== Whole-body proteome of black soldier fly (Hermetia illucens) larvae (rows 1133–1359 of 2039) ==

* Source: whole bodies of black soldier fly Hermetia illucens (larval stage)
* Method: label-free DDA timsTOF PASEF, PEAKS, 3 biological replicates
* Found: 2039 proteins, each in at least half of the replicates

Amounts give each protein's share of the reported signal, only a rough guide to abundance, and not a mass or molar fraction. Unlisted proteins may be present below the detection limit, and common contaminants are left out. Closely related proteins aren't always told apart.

XP_037903002.1 (COP9 signalosome complex subunit 4): 1.2 ppm; XP_037917745.1 (proteasome subunit beta type-5): 1.2 ppm; XP_037918346.1 (uncharacterized protein LOC119656104): 1.2 ppm; XP_037905888.1 (gram-negative bacteria-binding protein 1-like): 1.2 ppm; XP_037906818.1 (procollagen-lysine 2-oxoglutarate 5-dioxygenase): 1.2 ppm; XP_037912642.1 (46 kDa FK506-binding nuclear protein): 1.2 ppm; XP_037925004.1 (probable fatty acid-binding protein): 1.2 ppm; XP_037919551.1 (histone H3.3A): 1.2 ppm; XP_037925595.1 (glutamine--fructose-6-phosphate aminotransferase [isomerizing] 2 isoform X8): 1.2 ppm, seen in 2 of 3; XP_037921146.1 (CD109 antigen-like isoform X4): 1.2 ppm; XP_037917586.1 (UDP-glucosyltransferase 2-like): 1.2 ppm; XP_037923952.1 (eukaryotic translation initiation factor 6): 1.2 ppm; XP_037914813.1 (serine protease SP24D-like): 1.2 ppm; XP_037920331.1 (glutathione synthetase-like isoform X2): 1.2 ppm; XP_037910648.1 (uncharacterized protein LOC119651241): 1.2 ppm; XP_037917437.1 (mitochondrial import inner membrane translocase subunit TIM50-C-like): 1.2 ppm; XP_037914718.1 (trypsin delta-like): 1.2 ppm; XP_037910097.1 (protein D3-like): 1.2 ppm; XP_037910883.1 (probable cytochrome P450 6a21): 1.2 ppm; XP_037915219.1 (retinitis pigmentosa 1-like 1 protein): 1.2 ppm; XP_037920192.1 (mucin-5AC-like): 1.2 ppm; XP_037915774.1 (trypsin delta-like): 1.2 ppm; XP_037915750.1 (NADH dehydrogenase [ubiquinone] 1 alpha subcomplex subunit 13): 1.2 ppm; XP_037909319.1 (exportin-1): 1.2 ppm; XP_037923376.1 (phosphatidylinositol transfer protein alpha isoform isoform X1): 1.2 ppm, seen in 2 of 3; XP_037912214.1 (cytochrome b5-related protein-like): 1.2 ppm; XP_037913249.1 (cytochrome b5-related protein-like): 1.2 ppm; XP_037908745.1 (ras-related protein Rab-8A): 1.2 ppm; XP_037917323.1 (uncharacterized protein LOC119655493): 1.2 ppm.
XP_037906363.1 (larval cuticle protein A1A isoform X4): 1.2 ppm; XP_037906623.1 (pupal cuticle protein Edg-78E-like): 1.2 ppm; XP_037922940.1 (dynactin subunit 1 isoform X8): 1.2 ppm; XP_037917845.1 (maltase 2-like): 1.2 ppm; XP_037924366.1 (UDP-glycosyltransferase UGT5-like): 1.1 ppm; XP_037913104.1 (phenylalanine--tRNA ligase beta subunit): 1.1 ppm; XP_037915504.1 (H/ACA ribonucleoprotein complex subunit 4): 1.1 ppm; XP_037910253.1 (GTP:AMP phosphotransferase AK3 mitochondrial): 1.1 ppm; XP_037917813.1 (cytochrome P450 4d2-like): 1.1 ppm; XP_037910172.1 (protein windpipe): 1.1 ppm; XP_037910249.1 (peroxisomal carnitine O-octanoyltransferase): 1.1 ppm; XP_037912450.1 (CDGSH iron-sulfur domain-containing protein 2 homolog): 1.1 ppm; XP_037920762.1 (mitochondrial-processing peptidase subunit alpha): 1.1 ppm; XP_037902961.1 (mannose-P-dolichol utilization defect 1 protein homolog): 1.1 ppm; XP_037927157.1 (altered inheritance of mitochondria protein 3-like): 1.1 ppm; XP_037904926.1 (AFG3-like protein 2): 1.1 ppm; XP_037922386.1 (hemolymph trypsin inhibitor B-like): 1.1 ppm; XP_037922761.1 (angiotensin-converting enzyme-like): 1.1 ppm; XP_037919818.1 (putative sulfiredoxin isoform X2): 1.1 ppm; XP_037915669.1 (carboxypeptidase Q-like isoform X1): 1.1 ppm; XP_037902830.1 (ATP synthase membrane subunit DAPIT mitochondrial): 1.1 ppm; XP_037921041.1 (26S proteasome regulatory subunit 8): 1.1 ppm; XP_037915934.1 (ubiquinone biosynthesis O-methyltransferase mitochondrial): 1.1 ppm; XP_037915126.1 (uncharacterized protein LOC119654035): 1.1 ppm; XP_037918373.1 (dynein light chain 1 cytoplasmic isoform X2): 1.1 ppm, seen in 2 of 3; XP_037903373.1 (farnesol dehydrogenase-like): 1.1 ppm; XP_037916359.1 (general odorant-binding protein 99a-like): 1.1 ppm; XP_037922970.1 (proteasome subunit beta type-3): 1.1 ppm; XP_037919095.1 (troponin C): 1.1 ppm.
XP_037917050.1 (heat shock protein 75 kDa mitochondrial): 1 ppm; XP_037913466.1 (enoyl-CoA delta isomerase 1 mitochondrial): 1 ppm; XP_037918678.1 (heterogeneous nuclear ribonucleoprotein A1-like): 1 ppm; XP_037918288.1 (alpha-actinin sarcomeric isoform X1): 1 ppm; XP_037904787.1 (RNA-binding protein 1): 1 ppm; XP_037915968.1 (apolipoprotein D-like isoform X4): 1 ppm; XP_037908274.1 (signal peptidase complex subunit 2): 1 ppm; XP_037925066.1 (fructose-bisphosphate aldolase isoform X1): 1 ppm, seen in 2 of 3; XP_037927171.1 (juvenile hormone epoxide hydrolase 1-like): 1 ppm; XP_037909636.1 (adenylosuccinate lyase-like): 1 ppm; XP_037909530.1 (myosin heavy chain 95F isoform X1): 1 ppm; XP_037908323.1 (trypsin-4-like): 1 ppm; XP_037903000.1 (cytochrome P450 6a8-like): 1 ppm; XP_037921747.1 (cytochrome P450 CYP12A2-like isoform X2): 1 ppm; XP_037908634.1 (probable medium-chain specific acyl-CoA dehydrogenase mitochondrial): 1 ppm; XP_037914939.1 (alpha-amylase A-like): 1 ppm; XP_037918952.1 (CAD protein): 1 ppm; XP_037902653.1 (juvenile hormone epoxide hydrolase 2-like): 1 ppm; XP_037917578.1 (enoyl-[acyl-carrier-protein] reductase mitochondrial): 1 ppm; XP_037920139.1 (phosphomannomutase-like): 1 ppm; XP_037916501.1 (signal recognition particle receptor subunit alpha homolog): 0.99 ppm; XP_037913340.1 (zinc carboxypeptidase-like): 0.99 ppm; XP_037917169.1 (probable cytochrome P450 6g2): 0.99 ppm; XP_037919076.1 (integrin beta-PS isoform X1): 0.99 ppm; XP_037914308.1 (26S proteasome non-ATPase regulatory subunit 8): 0.98 ppm, seen in 2 of 3; XP_037908548.1 (putative uncharacterized protein DDB_G0290521): 0.98 ppm; XP_037909869.1 (26S proteasome regulatory subunit 4): 0.98 ppm; XP_037913137.1 (RNA-binding protein cabeza isoform X1): 0.97 ppm, seen in 2 of 3; XP_037925631.1 ('inosine-5''-monophosphate dehydrogenase): 0.97 ppm.
XP_037917583.1 (beta-1 3-glucan-binding protein-like): 0.97 ppm; XP_037908386.1 (10 kDa heat shock protein mitochondrial): 0.96 ppm; XP_037914738.1 (reticulon-1-A isoform X4): 0.96 ppm; XP_037904961.1 (uncharacterized protein LOC119647812 isoform X2): 0.96 ppm, seen in 2 of 3; XP_037908350.1 (signal peptidase complex subunit 3): 0.96 ppm; XP_037908086.1 (carboxypeptidase B-like): 0.96 ppm; XP_037925321.1 (plasminogen activator inhibitor 1 RNA-binding protein-like): 0.96 ppm; XP_037910276.1 (stathmin-1-A isoform X2): 0.95 ppm; XP_037906408.1 (dopamine N-acetyltransferase-like): 0.95 ppm; XP_037907072.1 (FGGY carbohydrate kinase domain-containing protein): 0.95 ppm; XP_037910103.1 (kynurenine formamidase-like isoform X2): 0.95 ppm; XP_037912546.1 (heterogeneous nuclear ribonucleoprotein R isoform X10): 0.94 ppm; XP_037913084.1 (putative carbonic anhydrase 3): 0.94 ppm; XP_037924504.1 (dehydrogenase/reductase SDR family member 7): 0.94 ppm; XP_037923312.1 (probable cytochrome P450 28d1): 0.93 ppm; XP_037909643.1 (dolichyl-diphosphooligosaccharide--protein glycosyltransferase subunit STT3B): 0.92 ppm; XP_037919900.1 (endocuticle structural glycoprotein SgAbd-2-like): 0.92 ppm; XP_037922569.1 (nodal modulator 1): 0.92 ppm; XP_037925609.1 (uncharacterized protein LOC119660821): 0.92 ppm; XP_037919141.1 (eukaryotic translation initiation factor 3 subunit F-1): 0.92 ppm; XP_037926393.1 (vacuolar protein sorting-associated protein 35): 0.91 ppm; XP_037925666.1 (calcium/calmodulin-dependent protein kinase type II alpha chain isoform X17): 0.91 ppm; XP_037914414.1 (aquaporin AQPAn.G-like isoform X1): 0.91 ppm, seen in 2 of 3; XP_037926466.1 (guanine nucleotide-binding protein G(q) subunit alpha isoform X3): 0.91 ppm; XP_037907191.1 (eukaryotic translation initiation factor 2 subunit 2 isoform X2): 0.9 ppm; XP_037919967.1 (membrane alanyl aminopeptidase-like isoform X2): 0.9 ppm, seen in 2 of 3; XP_037920120.1 (transmembrane emp24 domain-containing protein bai isoform X2): 0.89 ppm; XP_037920943.1 (uncharacterized protein LOC119657882 isoform X2): 0.89 ppm; XP_037908197.1 (intracellular protein transport protein USO1 isoform X3): 0.89 ppm.
XP_037913919.1 (cytochrome P450 4d1-like): 0.88 ppm; XP_037913070.1 (protein CREG1-like): 0.87 ppm; XP_037921993.1 (probable 2-oxoglutarate dehydrogenase E1 component DHKTD1 homolog mitochondrial): 0.86 ppm; XP_037921584.1 (uncharacterized protein LOC119658321): 0.86 ppm, seen in 2 of 3; XP_037902794.1 (probable cytochrome P450 6a13): 0.86 ppm; XP_037919894.1 (acyl-CoA Delta(11) desaturase-like): 0.86 ppm; XP_037906800.1 (proteasome subunit beta type-1 isoform X2): 0.85 ppm; XP_037919045.1 (signal peptidase complex catalytic subunit SEC11A): 0.85 ppm; XP_037916681.1 (stress-induced-phosphoprotein 1): 0.85 ppm; XP_037902788.1 (U-scoloptoxin(19)-Sm1a): 0.85 ppm; XP_037914777.1 (ATP-binding cassette sub-family F member 1): 0.84 ppm; XP_037915499.1 (CAAX prenyl protease 1 homolog isoform X1): 0.84 ppm; XP_037907965.1 (brachyurin-like): 0.84 ppm; XP_037912994.1 (larval cuticle protein A2B-like): 0.83 ppm; XP_037907910.1 (glutathione S-transferase 1-like): 0.83 ppm; XP_037923852.1 (transcription factor BTF3 homolog 4): 0.83 ppm; XP_037914814.1 (serine protease SP24D-like): 0.83 ppm; XP_037907782.1 (spectrin alpha chain isoform X4): 0.82 ppm; XP_037904109.1 (uncharacterized protein LOC119647283 isoform X2): 0.81 ppm; XP_037915790.1 (4-coumarate--CoA ligase 1): 0.81 ppm; XP_037904776.1 (uncharacterized protein LOC119647739): 0.81 ppm; XP_037918400.1 (peroxisomal biogenesis factor 19): 0.8 ppm; XP_037902820.1 (probable cytochrome P450 6a14): 0.8 ppm; XP_037922244.1 (tropomyosin-2 isoform X2): 0.8 ppm; XP_037903079.1 (uncharacterized protein LOC119646638): 0.8 ppm; XP_037920135.1 (probable nuclear transport factor 2 isoform X1): 0.8 ppm; XP_037924818.1 (L-galactose dehydrogenase-like): 0.79 ppm; XP_037902838.1 (deoxyribose-phosphate aldolase): 0.79 ppm; XP_037924750.1 (arrestin domain-containing protein 2-like): 0.79 ppm, seen in 2 of 3.
XP_037911106.1 (translocon-associated protein subunit delta): 0.79 ppm; XP_037922151.1 (maternal protein exuperantia): 0.79 ppm; XP_037920940.1 (probable isoaspartyl peptidase/L-asparaginase GA20639): 0.78 ppm; XP_037920041.1 (endocuticle structural glycoprotein SgAbd-1-like): 0.78 ppm; XP_037906783.1 (spermine synthase isoform X2): 0.78 ppm; XP_037914965.1 (exportin-2): 0.78 ppm; XP_037921187.1 (28S ribosomal protein S29 mitochondrial): 0.78 ppm; XP_037908773.1 (collagen alpha-1(I) chain-like isoform X2): 0.77 ppm; XP_037916391.1 (ATP synthase subunit e mitochondrial): 0.77 ppm, seen in 2 of 3; XP_037916931.1 (phenoloxidase-activating factor 2-like): 0.77 ppm; XP_037919487.1 (hemocyte protein-glutamine gamma-glutamyltransferase-like): 0.76 ppm; XP_037921051.1 (annexin B10 isoform X2): 0.76 ppm; XP_037906140.1 (cuticle protein 16.5-like): 0.76 ppm; XP_037907285.1 (signal recognition particle subunit SRP68): 0.76 ppm; XP_037923775.1 (probable fatty acid-binding protein): 0.76 ppm; XP_037918809.1 (protein SEC13 homolog): 0.76 ppm; XP_037913887.1 (probable methylmalonate-semialdehyde dehydrogenase [acylating] mitochondrial): 0.76 ppm; XP_037911591.1 (methylthioribose-1-phosphate isomerase): 0.76 ppm; XP_037911642.1 (transmembrane protease serine 9): 0.75 ppm; XP_037921313.1 (glutathione hydrolase 1 proenzyme-like): 0.75 ppm; XP_037922934.1 (proteasome subunit beta type-6): 0.75 ppm; XP_037905519.1 (integrin-linked protein kinase homolog pat-4): 0.74 ppm; XP_037905681.1 (brachyurin-like): 0.74 ppm; XP_037923081.1 (uncharacterized protein LOC119659193): 0.73 ppm; XP_037916159.1 (lysozyme 2-like): 0.73 ppm; XP_037907287.1 (hsp90 co-chaperone Cdc37): 0.72 ppm; XP_037907911.1 (glutathione S-transferase 1-like): 0.72 ppm; XP_037911394.1 (prothymosin alpha-A-like): 0.72 ppm; XP_037913996.1 (glycerol-3-phosphate acyltransferase 3 isoform X3): 0.72 ppm.
XP_037921697.1 (troponin I isoform X13): 0.72 ppm; XP_037919812.1 (major royal jelly protein 1-like isoform X2): 0.71 ppm; XP_037921510.1 (uncharacterized protein LOC119658287 isoform X1): 0.71 ppm, seen in 2 of 3; XP_037913665.1 (la-related protein 1 isoform X1): 0.71 ppm; XP_037915287.1 (probable GDP-L-fucose synthase): 0.71 ppm; XP_037905802.1 (bifunctional coenzyme A synthase): 0.71 ppm; XP_037922352.1 (uncharacterized protein LOC119658746): 0.7 ppm; XP_037905998.1 (dnaJ protein homolog 1-like): 0.7 ppm; XP_037926566.1 (alpha alpha-trehalose-phosphate synthase): 0.7 ppm; XP_037906913.1 (glycerol kinase): 0.7 ppm; XP_037907523.1 (probable prefoldin subunit 2): 0.69 ppm; XP_037917403.1 (endocuticle structural glycoprotein ABD-4): 0.69 ppm, seen in 2 of 3; XP_037925462.1 (ubiquitin-conjugating enzyme E2 N): 0.68 ppm; XP_037911677.1 (CD63 antigen-like): 0.68 ppm; XP_037906273.1 (beta-parvin isoform X2): 0.68 ppm; XP_037902659.1 (lectizyme-like): 0.68 ppm; XP_037905051.1 (ras-like protein 2): 0.68 ppm; XP_037921052.1 (ring canal kelch homolog): 0.67 ppm; XP_037922326.1 (ras-like protein 1): 0.67 ppm; XP_037913389.1 (atlastin isoform X3): 0.67 ppm; XP_037917255.1 (ubiquitin carboxyl-terminal hydrolase 5): 0.67 ppm; XP_037916505.1 (cytochrome b-c1 complex subunit 10-like): 0.67 ppm; XP_037916287.1 (probable cytochrome P450 6g2): 0.66 ppm; XP_037919563.1 (mucin-2-like): 0.66 ppm; XP_037923152.1 (mannose-1-phosphate guanyltransferase beta): 0.66 ppm; XP_037916157.1 (UDP-glucose 4-epimerase): 0.66 ppm; XP_037918017.1 (persulfide dioxygenase ETHE1 mitochondrial): 0.66 ppm; XP_037919633.1 (ras-related protein rab7): 0.66 ppm; XP_037904710.1 (arginine kinase isoform X2): 0.66 ppm.
XP_037913000.1 (larval cuticle protein A2B-like): 0.65 ppm; XP_037906670.1 (rho GDP-dissociation inhibitor 1 isoform X3): 0.65 ppm, seen in 2 of 3; XP_037924475.1 (probable ubiquitin carboxyl-terminal hydrolase FAF): 0.65 ppm; XP_037916904.1 (esterase B1-like isoform X4): 0.65 ppm; XP_037916155.1 (galectin-5-like): 0.65 ppm; XP_037921751.1 (probable cytochrome P450 12a4 mitochondrial isoform X6): 0.65 ppm; XP_037924714.1 (probable fatty acid-binding protein): 0.64 ppm; XP_037915343.1 (F-box/LRR-repeat protein 3-like isoform X4): 0.64 ppm; XP_037911153.1 (trifunctional purine biosynthetic protein adenosine-3 isoform X2): 0.64 ppm; XP_037919325.1 (annexin B11 isoform X2): 0.64 ppm, seen in 2 of 3; XP_037908449.1 (aldo-keto reductase family 1 member B1-like): 0.64 ppm; XP_037904500.1 (mucin-2-like): 0.64 ppm; XP_037907082.1 (eukaryotic translation initiation factor 4 gamma 2 partial): 0.64 ppm; XP_037911019.1 (uncharacterized protein LOC119651480): 0.64 ppm; XP_037911097.1 (glutaredoxin 3): 0.64 ppm; XP_037924695.1 (prefoldin subunit 3): 0.64 ppm; XP_037914450.1 (heterogeneous nuclear ribonucleoprotein U isoform X2): 0.63 ppm; XP_037916231.1 (lysozyme c-1-like): 0.63 ppm; XP_037911488.1 (beta-hexosaminidase subunit beta-like): 0.63 ppm; XP_037915460.1 (uncharacterized protein LOC119654265): 0.63 ppm; XP_037913015.1 (serine/threonine-protein kinase OSR1): 0.62 ppm; XP_037903728.1 (probable cytochrome P450 308a1): 0.62 ppm; XP_037920251.1 (5-hydroxyisourate hydrolase isoform X3): 0.62 ppm; XP_037904463.1 (lipase 3-like isoform X2): 0.62 ppm, seen in 2 of 3.